Title: Homo sapiens IFI16 Gamma-interferon-inducible protein 16 [Q16666] (entries 1 to 226 of 905)

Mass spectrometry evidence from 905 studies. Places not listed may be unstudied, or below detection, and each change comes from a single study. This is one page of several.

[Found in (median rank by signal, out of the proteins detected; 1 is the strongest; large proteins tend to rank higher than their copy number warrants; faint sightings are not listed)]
- K029A cells — no. 12 of 6600 (1 study)
- NCI-H929 cells — no. 120 of 8500 (1 study)
- NALM-6 cells — no. 130 of 8100 (1 study)
- B cells — no. 90 of 2900 (3 studies, 89 to 490)
- pericytes — no. 140 of 6500 (1 study)
- lymphoblastoid cells — no. 130 of 3600 (2 studies)
- KMS-34 cells — no. 150 of 4700 (1 study)
- pericytes (Homo sapiens with Human immunodeficiency virus 1 with Severe acute respiratory syndrome coronavirus 2) — no. 180 of 6500 (1 study)
- MD55A3 cells — no. 200 of 7700 (1 study)
- CD34+ hematopoietic stem/progenitor cells — no. 200 of 7000 (1 study)
- urothelial cells — no. 210 of 7500 (1 study)
- naive B cells — no. 140 of 3300 (2 studies, 88 to 190)
- urothelial cells (Homo sapiens with BK polyomavirus) — no. 210 of 7500 (1 study)
- pericytes (Homo sapiens with Severe acute respiratory syndrome coronavirus 2) — no. 200 of 6500 (1 study)
- JeKo-1 cells — no. 190 of 5500 (1 study)
- BxPC-3 cells — no. 150 of 3300 (3 studies, 150 to 1100)
- thymus — no. 150 of 3100 (1 study)
- WM239A cells — no. 240 of 7200 (1 study)
- CD4+CCR6+ T cells — no. 200 of 5000 (1 study)
- 451Lu cells — no. 190 of 4000 (1 study)
- spleen — no. 170 of 3200 (1 study)
- soleus muscle — no. 250 of 5800 (1 study)
- fibroblasts (Homo sapiens with Human betaherpesvirus 5) — no. 280 of 6900 (1 study)
- osteoblasts — no. 290 of 7100 (1 study)
- endothelial cells — no. 220 of 4300 (1 study)
- synovial membrane — no. 290 of 7000 (1 study)
- Burkitt lymphoma tumor — no. 240 of 4900 (1 study)
- 1BR3-hTERT cells — no. 300 of 7400 (1 study)
- T2 cells — no. 240 of 4700 (1 study)
- SK-MEL-28 cells — no. 300 of 7000 (2 studies, 39 to 560)
- neuroblastoma cells — no. 220 of 3800 (1 study)
- RPMI-8226 cells — no. 250 of 4900 (3 studies, 78 to 360)
- pleura — no. 270 of 5500 (1 study)
- MOLT-4 cells — no. 270 of 5600 (2 studies, 260 to 290)
- WM-266-4 cells — no. 180 of 2500 (1 study)
- HPB-ALL cells — no. 210 of 3200 (1 study)
- KG-1 cells — no. 300 of 6000 (1 study)
- KBM-7 cells — no. 340 of 7500 (1 study)
- KG-1a cells — no. 310 of 6000 (1 study)
- Ewing sarcoma xenograft tumors (Homo sapiens with Mus musculus) — no. 300 of 5600 (1 study)
- dermal microvascular endothelial cells — no. 320 of 6500 (1 study)
- RKO cells — no. 320 of 5900 (7 studies, 75 to 1600)
- mesangial cells — no. 350 of 6800 (1 study)
- tumor pericytes — no. 320 of 5600 (1 study)
- liver sinusoidal endothelial cells — no. 360 of 6800 (1 study)
- acute myeloid leukemia cells — no. 290 of 4300 (1 study)
- CD4+ T cells — no. 320 of 5200 (4 studies, 99 to 450)
- cancer-associated fibroblasts — no. 370 of 6700 (2 studies, 360 to 380)
- osteosarcoma cells — no. 380 of 7100 (1 study)
- memory T cells — no. 340 of 5500 (1 study)
- tumor — no. 360 of 6200 (1 study)
- giant cell tumor of bone cells — no. 390 of 7000 (1 study)
- THP-1 cells (Homo sapiens with Mycobacterium marinum) — no. 270 of 3100 (1 study)
- OCI-Ly1 cells — no. 430 of 7900 (1 study)
- regulatory T cells — no. 270 of 3100 (1 study)
- P12-ICHIKAWA cells — no. 280 of 3300 (1 study)
- CD8+ CAR-T cells — no. 390 of 6400 (1 study)
- MOLT-16 cells — no. 290 of 3400 (1 study)
- bone marrow plasma cells — no. 350 of 4900 (2 studies, 220 to 480)
- peripheral blood mononuclear cells — no. 390 of 5900 (5 studies, 200 to 1000)
- nasal mucosa — no. 320 of 4000 (1 study)
- monocytes (Homo sapiens with Zika virus) — no. 270 of 2800 (1 study)
- activated CD4+ T cells — no. 300 of 3400 (1 study)
- SCC13 cells — no. 340 of 4400 (1 study)
- cultured cancer cells — no. 490 of 8300 (1 study)
- induced regulatory T cells — no. 320 of 3500 (1 study)
- foreskin fibroblasts — no. 390 of 5100 (2 studies, 250 to 520)
- mobilized peripheral blood CD34+ cells — no. 500 of 8300 (1 study)
- melanoma — no. 480 of 7300 (3 studies, 350 to 1600)
- naive T cells — no. 410 of 5400 (1 study)
- NB1 cells — no. 530 of 8300 (2 studies, 140 to 920)
- peripheral blood AML blasts — no. 440 of 5500 (1 study)
- SiHa cells (Homo sapiens with Human papillomavirus type 16) — no. 370 of 3900 (1 study)
- OKF6/TERT1 cells — no. 380 of 4100 (1 study)
- SUP-T1 cells — no. 300 of 2700 (2 studies, 290 to 320)
- epithelial cells — no. 320 of 2900 (1 study)
- peripheral blood leukemia cells — no. 450 of 5600 (3 studies, 310 to 700)
- astrocytes (Homo sapiens with Human immunodeficiency virus 1 with Severe acute respiratory syndrome coronavirus 2) — no. 450 of 5600 (1 study)
- SF188 cells — no. 320 of 2800 (1 study)
- SEM cells — no. 550 of 8100 (1 study)
- chronic lymphocytic leukemia cells — no. 380 of 3800 (3 studies, 320 to 1200)
- umbilical cord blood — no. 290 of 2200 (1 study)
- H4 cells — no. 440 of 5100 (1 study)
- urothelial tumoroids — no. 390 of 3800 (1 study)
- AML blasts — no. 480 of 5800 (2 studies, 360 to 600)
- Jurkat cells — no. 480 of 5600 (19 studies, middle half 200 to 900)
- HFFF-TERT fibroblasts — no. 530 of 6900 (2 studies, 370 to 690)
- LOUCY cells — no. 390 of 3600 (1 study)
- SK-MEL-147 cells — no. 580 of 8000 (1 study)
- CuFi-5 cells — no. 400 of 3700 (1 study)
- HFFF-TERT fibroblasts (Homo sapiens with Vaccinia virus) — no. 550 of 6900 (2 studies, 400 to 700)
- intermediate monocytes — no. 420 of 4100 (1 study)
- HMy2.C1R cells — no. 590 of 7700 (1 study)
- lymphoma cell lines — no. 640 of 9100 (1 study)
- valve interstitial cells — no. 580 of 7600 (1 study)
- HaCaT cells (Homo sapiens with Human alphaherpesvirus 1) — no. 510 of 5800 (1 study)
- low-grade serous ovarian carcinoma cell lines — no. 500 of 5500 (1 study)
- ES-2 cells — no. 470 of 4800 (1 study)
- astrocytes (Homo sapiens with Severe acute respiratory syndrome coronavirus 2) — no. 510 of 5600 (1 study)
- THP-1 macrophages (Homo sapiens with Vaccinia virus) — no. 580 of 7200 (1 study)
- HFFF-TERT fibroblasts (Homo sapiens with human cytomegalovirus) — no. 520 of 5800 (1 study)
- monocytes — no. 370 of 2900 (4 studies, 280 to 660)
- CD34+ bone marrow cells — no. 440 of 4100 (1 study)
- CD4+ CAR-T cells — no. 500 of 5100 (1 study)
- HFF-1 cells (Homo sapiens with Human betaherpesvirus 5) — no. 500 of 5100 (1 study)
- HFFF2 cells — no. 580 of 6700 (1 study)
- conventional CD4+ T cells — no. 390 of 3000 (1 study)
- pancreatic tumor — no. 640 of 8200 (2 studies, 620 to 670)
- naive pluripotent stem cells — no. 470 of 4300 (1 study)
- SCC-25 cells — no. 410 of 3300 (1 study)
- SUM159PT cells — no. 540 of 5600 (6 studies, 460 to 820)
- HFFF-TERT fibroblasts (Homo sapiens with Human betaherpesvirus 5) — no. 610 of 7000 (2 studies, 580 to 640)
- MDA-MB-435 cells — no. 330 of 2000 (1 study)
- EA.hy926 cells — no. 650 of 7900 (2 studies, 510 to 780)
- vertebra bone marrow — no. 540 of 5400 (1 study)
- meibomian gland carcinoma cells — no. 450 of 3800 (1 study)
- fibroblasts (Homo sapiens with Murine respirovirus) — no. 630 of 7300 (1 study)
- ALL-SIL cells — no. 420 of 3300 (1 study)
- T cells — no. 460 of 3700 (7 studies, 240 to 1300)
- HPNE cells — no. 530 of 4900 (1 study)
- HLE-B3 cells — no. 510 of 4600 (1 study)
- RS4;11 cells — no. 590 of 5800 (1 study)
- A375R cells — no. 580 of 5600 (1 study)
- HFFF2 cells (Homo sapiens with Human betaherpesvirus 5) — no. 640 of 6800 (1 study)
- TIG-3 cells — no. 640 of 6700 (1 study)
- CCRF-CEM cells — no. 480 of 3600 (1 study)
- SD-1 cells — no. 610 of 5700 (1 study)
- low-density neutrophils — no. 460 of 3200 (1 study)
- urothelial tumor cells — no. 500 of 3700 (1 study)
- HUVEC — no. 640 of 6000 (7 studies, 180 to 1100)
- intracellular in epithelial cells (Pseudomonas aeruginosa with Homo sapiens) — no. 540 of 4200 (1 study)
- N/TERT-1 keratinocytes — no. 690 of 6900 (1 study)
- CD3+ T cells — no. 470 of 3100 (1 study)
- LP-1 cells — no. 770 of 8100 (1 study)
- lentoid bodies — no. 790 of 8700 (1 study)
- LM2 cells — no. 730 of 7400 (1 study)
- AC16 cells (Homo sapiens with Severe acute respiratory syndrome coronavirus 2) — no. 570 of 4400 (1 study)
- 1321N1 cells — no. 900 of 11000 (1 study)
- leukemic stem/progenitor cells — no. 770 of 7800 (1 study)
- HGEK-16 gingival keratinocytes (Homo sapiens with Aggregatibacter aphrophilus with Aggregatibacter actinomycetemcomitans) — no. 500 of 3300 (1 study)
- SK-N-SH cells (Homo sapiens with Severe acute respiratory syndrome coronavirus 2) — no. 590 of 4600 (1 study)
- bone marrow-derived mesenchymal stromal cells — no. 220 of 650 (1 study)
- PSN1 cells — no. 830 of 8900 (1 study)
- iPSC-derived microglia — no. 610 of 4800 (4 studies, 360 to 1100)
- MRC-5 cells (Homo sapiens with Simian adenovirus Y25 with Severe acute respiratory syndrome coronavirus 2) — no. 690 of 5900 (1 study)
- OSU-CLL cells — no. 260 of 840 (1 study)
- midbrain organoids — no. 730 of 6300 (1 study)
- fibroblasts (Homo sapiens with human cytomegalovirus) — no. 750 of 6600 (1 study)
- U-87 MG cells — no. 670 of 5200 (4 studies, 500 to 710)
- head and neck squamous cell carcinoma tumor — no. 900 of 9200 (1 study)
- umbilical vein endothelial cells — no. 600 of 4100 (6 studies, 450 to 930)
- kidney tubular epithelial cells — no. 910 of 9200 (1 study)
- brain endothelial cells — no. 870 of 8500 (1 study)
- SW1990 cells — no. 800 of 7000 (1 study)
- epidermis of skin equivalent — no. 580 of 3700 (1 study)
- OCI-AML3 cells — no. 630 of 4300 (3 studies, 280 to 1500)
- KYSE-270 cells — no. 870 of 8300 (1 study)
- HCCLM3 cells — no. 730 of 5800 (1 study)
- bone marrow — no. 600 of 3800 (2 studies, 420 to 770)
- peripheral blood leukocytes — no. 620 of 4100 (1 study)
- CD8+ T cells — no. 440 of 2100 (3 studies, 220 to 490)
- cardiac endothelial cells — no. 890 of 8400 (1 study)
- cytotrophoblast progenitor cells — no. 530 of 2900 (1 study)
- lung endothelial cells — no. 910 of 8500 (1 study)
- ovarian tumor — no. 840 of 7300 (3 studies, 760 to 1100)
- neutrophils — no. 540 of 3100 (4 studies, 200 to 1300)
- placenta barrier model — no. 830 of 7000 (1 study)
- QH cells — no. 590 of 3500 (1 study)
- HGEK-16 gingival keratinocytes (Homo sapiens with Aggregatibacter aphrophilus) — no. 570 of 3300 (1 study)
- nasal epithelium ALI culture (Homo sapiens with Severe acute respiratory syndrome coronavirus 2) — no. 650 of 4300 (1 study)
- cultured breast cell line — no. 830 of 6900 (1 study)
- T-ALL cells — no. 690 of 4800 (2 studies, 140 to 1200)
- HGEK-16 gingival keratinocytes — no. 570 of 3100 (1 study)
- JJN-3 cells — no. 940 of 8400 (1 study)
- brain microvascular endothelial cells — no. 710 of 4900 (5 studies, 680 to 930)
- UPMD2 cells — no. 580 of 3200 (1 study)
- organotypic epidermis — no. 840 of 6700 (1 study)
- HEL92.1.7 cells — no. 790 of 5800 (1 study)
- hepatic stellate cells — no. 830 of 6400 (1 study)
- kidney endothelial cells — no. 960 of 8500 (1 study)
- metastatic pancreatic ductal adenocarcinoma tumor — no. 870 of 7000 (1 study)
- PEER cells — no. 610 of 3400 (1 study)
- NCI-H1975 cells — no. 780 of 5500 (2 studies, 450 to 1100)
- Kasumi-1 cells — no. 700 of 4500 (3 studies, 640 to 720)
- HSB-2 cells — no. 620 of 3300 (1 study)
- Panc 10.05 cells — no. 790 of 5500 (1 study)
- ME-1 cells — no. 820 of 5800 (1 study)
- SCaBER cells — no. 790 of 5400 (1 study)
- H226 cells — no. 620 of 3100 (1 study)
- limbal epithelial stem cells — no. 710 of 4100 (1 study)
- SeAx cells — no. 650 of 3500 (1 study)
- SK-MEL-239 cells — no. 760 of 4700 (1 study)
- aortic endothelial cells — no. 880 of 6100 (2 studies, 860 to 910)
- coronary artery endothelial cells — no. 710 of 3900 (4 studies, 520 to 1000)
- MM.1S cells — no. 850 of 5600 (8 studies, middle half 600 to 1000)
- HGEK-16 gingival keratinocytes (Homo sapiens with Aggregatibacter actinomycetemcomitans) — no. 650 of 3300 (1 study)
- Ramos cells — no. 760 of 4500 (5 studies, 420 to 1400)
- iPSC-derived cardioids — no. 770 of 4600 (1 study)
- nasal epithelium ALI culture — no. 750 of 4300 (1 study)
- oral squamous cell carcinoma tissue — no. 470 of 1700 (1 study)
- Tig120 fibroblasts — no. 680 of 3500 (1 study)
- SET-2 cells — no. 880 of 5900 (1 study)
- AMO-1 cells — no. 840 of 5300 (1 study)
- lung tumor — no. 800 of 4700 (5 studies, 450 to 1300)
- epidermal keratinocytes — no. 630 of 2900 (3 studies, 580 to 1800)
- LPS141 cells — no. 950 of 6600 (1 study)
- BT40 cells — no. 800 of 4600 (1 study)
- internal thoracic artery endothelial cells — no. 640 of 3000 (1 study)
- luminal progenitor cells — no. 900 of 5800 (1 study)
- dermal interstitial fluid — no. 430 of 1300 (1 study)
- TT cells — no. 1100 of 8100 (1 study)
- DAOY cells — no. 930 of 5900 (2 studies, 410 to 1400)
- hCMEC/D3 cells — no. 890 of 5500 (2 studies, 670 to 1100)
- CHME3 cells — no. 750 of 3800 (1 study)
- fibroblasts — no. 920 of 5700 (6 studies, 480 to 2900)
- tonsil — no. 730 of 3600 (2 studies, 390 to 1100)
- HSMM-C3 cells — no. 780 of 4100 (1 study)
- skin mast cells — no. 660 of 2900 (1 study)
- SK-HEP-1 cells — no. 740 of 3600 (1 study)
- A673 cells — no. 950 of 5900 (2 studies, 440 to 1400)
- iPSC-derived endothelial cells — no. 1000 of 6700 (1 study)
- HaCaT cells — no. 620 of 2500 (9 studies, middle half 360 to 730)
- bone marrow mesenchymal stem cells — no. 920 of 5500 (2 studies, 260 to 1600)
- MNT-1 cells — no. 940 of 5800 (2 studies, 630 to 1300)
- HT-1080 cells — no. 880 of 5000 (5 studies, 560 to 1800)
- endothelial colony forming cells — no. 1100 of 8300 (1 study)